Title: IFT27 Intraflagellar transport 27, Sus scrofa [A0A5G2R6H5]

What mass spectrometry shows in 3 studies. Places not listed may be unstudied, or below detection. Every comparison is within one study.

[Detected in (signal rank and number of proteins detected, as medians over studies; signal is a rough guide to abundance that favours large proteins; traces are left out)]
  liver — #3400 of 5600 (1 study)
  anterior pituitary cells — #4200 of 6400 (1 study)
  pancreatic ductal organoids — #5500 of 8300 (1 study)